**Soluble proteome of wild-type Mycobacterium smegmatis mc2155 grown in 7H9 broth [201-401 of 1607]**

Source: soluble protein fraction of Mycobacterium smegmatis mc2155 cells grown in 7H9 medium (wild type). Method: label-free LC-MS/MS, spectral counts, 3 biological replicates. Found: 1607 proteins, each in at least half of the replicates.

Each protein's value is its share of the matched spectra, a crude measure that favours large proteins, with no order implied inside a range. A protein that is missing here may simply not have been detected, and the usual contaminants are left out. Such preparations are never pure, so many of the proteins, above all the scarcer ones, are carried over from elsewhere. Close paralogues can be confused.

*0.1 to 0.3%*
{"Gene": "A0QT01", "Protein name": "Taurine-pyruvate aminotransferase"}
{"Gene": "adhE2", "Protein name": "Zinc-dependent alcohol dehydrogenase AdhE2"}
{"Gene": "ahpD", "Protein name": "Alkyl hydroperoxide reductase AhpD"}
{"Gene": "argF", "Protein name": "Ornithine carbamoyltransferase"}
{"Gene": "csd", "Protein name": "Cysteine desulfurase"}
{"Gene": "fadB2", "Protein name": "3-hydroxybutyryl-CoA dehydrogenase FadB2"}
{"Gene": "folD", "Protein name": "Bifunctional protein FolD"}
{"Gene": "gadB", "Protein name": "Glutamate decarboxylase"}
{"Gene": "gcvT", "Protein name": "Aminomethyltransferase"}
{"Gene": "gdh", "Protein name": "NAD-specific glutamate dehydrogenase"}
{"Gene": "glgB", "Protein name": "1,4-alpha-glucan branching enzyme GlgB"}
{"Gene": "glmM", "Protein name": "Phosphoglucosamine mutase"}
{"Gene": "glmU", "Protein name": "Bifunctional protein GlmU"}
{"Gene": "hemL", "Protein name": "Glutamate-1-semialdehyde 2,1-aminomutase"}
{"Gene": "katG2", "Protein name": "Catalase-peroxidase 2"}
{"Gene": "kshA", "Protein name": "3-ketosteroid-9-alpha-monooxygenase, oxygenase component"}
{"Gene": "ligA", "Protein name": "DNA ligase A"}
{"Gene": "menB", "Protein name": "1,4-dihydroxy-2-naphthoyl-CoA synthase"}
{"Gene": "metB", "Protein name": "Cystathionine gamma-synthase"}
{"Gene": "mIHF", "Protein name": "Integration host factor"}
{"Gene": "mshC", "Protein name": "L-cysteine:1D-myo-inositol 2-amino-2-deoxy-alpha-D-glucopyranoside ligase"}
{"Gene": "MSMEG_0024", "Protein name": "Peptidyl-prolyl cis-trans isomerase"}
{"Gene": "MSMEG_0531", "Protein name": "Acyl-CoA dehydrogenase"}
{"Gene": "MSMEG_0643", "Protein name": "Extracellular solute-binding protein, family protein 5, putative"}
{"Gene": "MSMEG_1350", "Protein name": "Cyclopropane-fatty-acyl-phospholipid synthase 1"}
{"Gene": "MSMEG_1735", "Protein name": "NAD(P)H dehydrogenase (quinone)"}
{"Gene": "MSMEG_2026", "Protein name": "Short chain dehydrogenase"}
{"Gene": "MSMEG_2079", "Protein name": "Alcohol dehydrogenase"}
{"Gene": "MSMEG_2731", "Protein name": "Uncharacterized protein MSMEG_2731/MSMEI_2664"}
{"Gene": "MSMEG_3225", "Protein name": "Ferredoxin-dependent glutamate synthase 1"}
{"Gene": "MSMEG_3619", "Protein name": "Short chain dehydrogenase"}
{"Gene": "MSMEG_4240", "Protein name": "Polyprenyl synthetase"}
{"Gene": "MSMEG_4633", "Protein name": "Peptidase S9, prolyl oligopeptidase"}
{"Gene": "MSMEG_5114", "Protein name": "Acyl-CoA synthase"}
{"Gene": "MSMEG_5245", "Protein name": "Universal stress protein family protein"}
{"Gene": "MSMEG_5676", "Protein name": "citrate synthase (unknown stereospecificity)"}
{"Gene": "MSMEG_6565", "Protein name": "N-acetyltransferase domain-containing protein"}
{"Gene": "MSMEI_0232", "Protein name": "O-acetylhomoserine/O-acetylserine sulfhydrylase"}
{"Gene": "MSMEI_1596", "Protein name": "Nitroreductase"}
{"Gene": "MSMEI_3027", "Protein name": "Quinone reductase qor (NADPH:quinone reductase) (Zeta-crystallin protein)"}
{"Gene": "MSMEI_3066", "Protein name": "AAA_3 ATPase associated with various cellular activities"}
{"Gene": "MSMEI_3384", "Protein name": "Acyl-AMP synthetase"}
{"Gene": "MSMEI_3521", "Protein name": "Alcohol dehydrogenase GroES-like protein"}
{"Gene": "MSMEI_4549", "Protein name": "Oxidoreductase alpha (Molybdopterin) subunit"}
{"Gene": "MSMEI_4928", "Protein name": "Malate dehydrogenase (Oxaloacetate decarboxylating)"}
{"Gene": "MSMEI_5112", "Protein name": "CalR9 protein"}
{"Gene": "MSMEI_5292", "Protein name": "Glutamate dehydrogenase"}
{"Gene": "MSMEI_5564", "Protein name": "Luciferase-like protein"}
{"Gene": "MSMEI_6029", "Protein name": "CRP-like cAMP-activated global transcriptional regulator"}
{"Gene": "MSMEI_6071", "Protein name": "catalase"}
{"Gene": "MSMEI_6081", "Protein name": "Methanol:N,N-dimethyl-4-nitrosoaniline oxidoreductase"}
{"Gene": "MSMEI_6572", "Protein name": "MaoC-like dehydratase"}
{"Gene": "MSMEI_6600", "Protein name": "Integral membrane protein"}
{"Gene": "pdxS", "Protein name": "Pyridoxal 5'-phosphate synthase subunit PdxS"}
{"Gene": "pgm", "Protein name": "Phosphoglucomutase, alpha-D-glucose phosphate-specific"}
{"Gene": "pheS", "Protein name": "Phenylalanine--tRNA ligase alpha subunit"}
{"Gene": "polA", "Protein name": "DNA polymerase I"}
{"Gene": "prfC", "Protein name": "Peptide chain release factor 3"}
{"Gene": "purD", "Protein name": "Phosphoribosylamine--glycine ligase"}
{"Gene": "purK", "Protein name": "N5-carboxyaminoimidazole ribonucleotide synthase"}
{"Gene": "rplE", "Protein name": "Large ribosomal subunit protein uL5"}
{"Gene": "secA1", "Protein name": "Protein translocase subunit SecA 1"}
{"Gene": "secA2", "Protein name": "Protein translocase subunit SecA 2"}
{"Gene": "serC", "Protein name": "Phosphoserine aminotransferase"}
{"Gene": "serS", "Protein name": "Serine--tRNA ligase"}
{"Gene": "trpD", "Protein name": "Anthranilate phosphoribosyltransferase"}
{"Gene": "tyrS", "Protein name": "Tyrosine--tRNA ligase"}
{"Gene": "wag31", "Protein name": "Cell wall synthesis protein Wag31"}

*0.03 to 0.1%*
{"Gene": "A0QSY1", "Name": "ABC transporter, ATP-binding protein"}
{"Gene": "A0QT19", "Name": "Endoribonuclease L-PSP superfamily protein"}
{"Gene": "A0QVP0", "Name": "Enoyl-CoA hydratase"}
{"Gene": "A0R170", "Name": "Alpha oxoglutarate ferredoxin oxidoreductase, beta subunit"}
{"Gene": "A0R2Q6", "Name": "Probable enoyl-CoA hydratase EchA17"}
{"Gene": "A0R477", "Name": "Monooxygenase"}
{"Gene": "add", "Name": "Adenosine deaminase"}
{"Gene": "adk", "Name": "Adenylate kinase"}
{"Gene": "apeB", "Name": "Probable M18 family aminopeptidase 2"}
{"Gene": "argC", "Name": "N-acetyl-gamma-glutamyl-phosphate reductase"}
{"Gene": "asnB", "Name": "asparagine synthase (glutamine-hydrolyzing)"}
{"Gene": "bphI-2", "Name": "4-hydroxy-2-oxovalerate aldolase 2"}
{"Gene": "carD", "Name": "RNA polymerase-binding transcription factor CarD"}
{"Gene": "cysG", "Name": "Multifunctional enzyme siroheme synthase Cysg"}
{"Gene": "dapA", "Name": "4-hydroxy-tetrahydrodipicolinate synthase"}
{"Gene": "dop", "Name": "Pup deamidase/depupylase"}
{"Gene": "echA9", "Name": "3-hydroxyisobutyryl-CoA hydrolase"}
{"Gene": "edd", "Name": "Phosphogluconate dehydratase"}
{"Gene": "efp", "Name": "Elongation factor P"}
{"Gene": "fabD", "Name": "Malonyl CoA-acyl carrier protein transacylase"}
{"Gene": "fadB4", "Name": "NADPH quinone oxidoreductase FadB4"}
{"Gene": "fadE23", "Name": "Acyl-CoA dehydrogenase"}
{"Gene": "fadE36", "Name": "Acyl-CoA dehydrogenase FadE36"}
{"Gene": "far", "Name": "Alpha-methylacyl-CoA racemase"}
{"Gene": "frc", "Name": "Formyl-CoA:oxalate CoA-transferase"}
{"Gene": "fusA", "Name": "Elongation factor G"}
{"Gene": "glfT2", "Name": "Galactofuranosyltransferase GlfT2"}
{"Gene": "glpK", "Name": "Glycerol kinase"}
{"Gene": "gorA", "Name": "Pyridine nucleotide-disulfide oxidoreductase dimerization region"}
{"Gene": "hisC", "Name": "Histidinol-phosphate aminotransferase"}
{"Gene": "ilvA", "Name": "L-threonine dehydratase"}
{"Gene": "ilvH", "Name": "Acetolactate synthase small subunit"}
{"Gene": "ispG", "Name": "4-hydroxy-3-methylbut-2-en-1-yl diphosphate synthase (flavodoxin)"}
{"Gene": "lysA", "Name": "Diaminopimelate decarboxylase"}
{"Gene": "mak", "Name": "Maltokinase"}
{"Gene": "manA", "Name": "mannose-6-phosphate isomerase"}
{"Gene": "metZ", "Name": "O-succinylhomoserine sulfhydrylase"}
{"Gene": "mqo", "Name": "Probable malate:quinone oxidoreductase"}
{"Gene": "MSMEG_0002", "Name": "6-phosphogluconate dehydrogenase, decarboxylating"}
{"Gene": "MSMEG_0095", "Name": "Putative S-adenosyl-L-methionine-dependent methyltransferase MSMEG_0095/MSMEI_0092"}
{"Gene": "MSMEG_0108", "Name": "Acyl-CoA dehydrogenase"}
{"Gene": "MSMEG_0386", "Name": "NAD dependent epimerase/dehydratase family protein"}
{"Gene": "MSMEG_0445", "Name": "Amidohydrolase family protein"}
{"Gene": "MSMEG_0948", "Name": "UPF0336 protein MSMEG_0948"}
{"Gene": "MSMEG_1049", "Name": "Methyltransferase, UbiE/COQ5 family protein"}
{"Gene": "MSMEG_1133", "Name": "Bifunctional short chain isoprenyl diphosphate synthase"}
{"Gene": "MSMEG_1165", "Name": "Nucleotide-binding protein MSMEG_1165"}
{"Gene": "MSMEG_1180", "Name": "N-carbamoyl-L-amino acid hydrolase"}
{"Gene": "MSMEG_1341", "Name": "MaoC family protein"}
{"Gene": "MSMEG_1387", "Name": "Acyl-CoA dehydrogenase"}
{"Gene": "MSMEG_1513", "Name": "Luciferase-like domain-containing protein"}
{"Gene": "MSMEG_1773", "Name": "Iron-containing redox enzyme family protein"}
{"Gene": "MSMEG_1821", "Name": "Probable acyl-CoA dehydrogenase fadE25"}
{"Gene": "MSMEG_1834", "Name": "Phosphomannomutase/phosphoglucomutase"}
{"Gene": "MSMEG_2407", "Name": "Aldo-keto reductase MSMEG_2407/MSMEI_2346"}
{"Gene": "MSMEG_2416", "Name": "Cell division initiation protein"}
{"Gene": "MSMEG_3422", "Name": "D-isomer specific 2-hydroxyacid dehydrogenase, NAD-binding"}
{"Gene": "MSMEG_3513", "Name": "Enhanced intracellular survival protein"}
{"Gene": "MSMEG_4272", "Name": "HesB/YadR/YfhF family protein"}
{"Gene": "MSMEG_4464", "Name": "Modulator of DNA gyrase"}
{"Gene": "MSMEG_4709", "Name": "Enoyl-CoA hydratase"}
{"Gene": "MSMEG_4753", "Name": "thioredoxin-dependent peroxiredoxin"}
{"Gene": "MSMEG_5126", "Name": "FO synthase"}
{"Gene": "MSMEG_5277", "Name": "Probable enoyl-CoA hydratase echA8"}
{"Gene": "MSMEG_5454", "Name": "Choloylglycine hydrolase, putative"}
{"Gene": "MSMEG_5725", "Name": "PLP-dependent aminotransferases"}
{"Gene": "MSMEG_5871", "Name": "HIT family protein"}
{"Gene": "MSMEG_6024", "Name": "Acetoacetyl-CoA synthase"}
{"Gene": "MSMEG_6353", "Name": "Delta3,5-delta2,4-dienoyl-CoA isomerase"}
{"Gene": "MSMEG_6512", "Name": "Acyl-CoA dehydrogenase domain protein"}
{"Gene": "MSMEG_6518", "Name": "Uncharacterized protein MSMEG_6518/MSMEI_6344"}
{"Gene": "MSMEG_6596", "Name": "5,10-methylenetetrahydrofolate reductase"}
{"Gene": "MSMEG_6636", "Name": "Superoxide dismutase"}
{"Gene": "MSMEG_6740", "Name": "1-aminocyclopropane-1-carboxylate deaminase"}
{"Gene": "MSMEG_6761", "Name": "Glycerol-3-phosphate dehydrogenase"}
{"Gene": "MSMEI_0226", "Name": "ErfK/YbiS/YcfS/YnhG family protein"}
{"Gene": "MSMEI_0725", "Name": "Luciferase-like domain-containing protein"}
{"Gene": "MSMEI_0929", "Name": "Uroporphyrin-III C-methyltransferase/uroporphyrinogen-III synthase"}
{"Gene": "MSMEI_0998", "Name": "Geranylgeranyl reductase"}
{"Gene": "MSMEI_1017", "Name": "NUDIX hydrolase"}
{"Gene": "MSMEI_1510", "Name": "Diol/glycerol dehydratase large subunit domain-containing protein"}
{"Gene": "MSMEI_1644", "Name": "Primosomal protein"}
{"Gene": "MSMEI_2531", "Name": "Acetyltransferase, GNAT family"}
{"Gene": "MSMEI_2729", "Name": "Phospho-2-dehydro-3-deoxyheptonate aldolase"}
{"Gene": "MSMEI_2983", "Name": "Lipase LipH"}
{"Gene": "MSMEI_3492", "Name": "Tetratricopeptide TPR_2"}
{"Gene": "MSMEI_3808", "Name": "Ectoine hydroxylase"}
{"Gene": "MSMEI_4202", "Name": "Methyltransferase type 11"}
{"Gene": "MSMEI_4566", "Name": "Ribose-5-phosphate isomerase B"}
{"Gene": "MSMEI_4606", "Name": "ATP/GTP-binding site motif A"}
{"Gene": "MSMEI_5049", "Name": "Short-chain dehydrogenase/reductase SDR"}
{"Gene": "MSMEI_5426", "Name": "Mannitol dehydrogenase"}
{"Gene": "MSMEI_5782", "Name": "MaoC-like dehydratase"}
{"Gene": "MSMEI_5877", "Name": "Flavin-dependent monooxygenase, oxygenase subunit HsaA"}
{"Gene": "MSMEI_6074", "Name": "Methyltransferase type 11"}
{"Gene": "MSMEI_6117", "Name": "KanY protein"}
{"Gene": "MSMEI_6119", "Name": "Cyclopropane fatty-acyl-phospholipid synthase"}
{"Gene": "MSMEI_6164", "Name": "Glycolipid-binding domain-containing protein"}
{"Gene": "MSMEI_6196", "Name": "Aminotransferase/cysteine desulfurase"}
{"Gene": "MSMEI_6244", "Name": "Uncharacterized protein"}
{"Gene": "MSMEI_6339", "Name": "Acyl-CoA dehydrogenase"}
{"Gene": "MSMEI_6744", "Name": "MurNAc-LAA domain-containing protein"}
{"Gene": "nadE", "Name": "Glutamine-dependent NAD(+) synthetase"}
{"Gene": "nusA", "Name": "Transcription termination/antitermination protein NusA"}
{"Gene": "nusG", "Name": "Transcription termination/antitermination protein NusG"}
{"Gene": "opcA", "Name": "Oxppcycle protein OpcA"}
{"Gene": "pcrA", "Name": "ATP-dependent DNA helicase"}
{"Gene": "pepA", "Name": "Probable cytosol aminopeptidase"}
{"Gene": "pepE", "Name": "Dipeptidase pepE"}
{"Gene": "prcA", "Name": "Proteasome subunit alpha"}
{"Gene": "prcB", "Name": "Proteasome subunit beta"}
{"Gene": "prfA", "Name": "Peptide chain release factor 1"}
{"Gene": "proA", "Name": "Gamma-glutamyl phosphate reductase"}
{"Gene": "proC", "Name": "Pyrroline-5-carboxylate reductase"}
{"Gene": "pyrH", "Name": "Uridylate kinase"}
{"Gene": "recA", "Name": "Protein RecA"}
{"Gene": "rne", "Name": "Ribonuclease E"}
{"Gene": "rocA", "Name": "L-glutamate gamma-semialdehyde dehydrogenase"}
{"Gene": "rplQ", "Name": "Large ribosomal subunit protein bL17"}
{"Gene": "rpsI", "Name": "Small ribosomal subunit protein uS9"}
{"Gene": "rpsP", "Name": "Small ribosomal subunit protein bS16"}
{"Gene": "sdhB", "Name": "succinate dehydrogenase"}
{"Gene": "sppA", "Name": "Signal peptide peptidase SppA, 67K type"}
{"Gene": "ssb", "Name": "Single-stranded DNA-binding protein"}
{"Gene": "treS", "Name": "Trehalose synthase/amylase TreS"}
{"Gene": "treZ", "Name": "Malto-oligosyltrehalose trehalohydrolase"}
{"Gene": "trmB", "Name": "tRNA (guanine-N(7)-)-methyltransferase"}
{"Gene": "trpB", "Name": "Tryptophan synthase beta chain"}
{"Gene": "trpC", "Name": "Indole-3-glycerol phosphate synthase"}
{"Gene": "trpS", "Name": "Tryptophan--tRNA ligase"}
{"Gene": "ureC", "Name": "Urease subunit alpha"}
{"Gene": "ychF", "Name": "Ribosome-binding ATPase YchF"}
{"Gene": "zwf", "Name": "Glucose-6-phosphate 1-dehydrogenase"}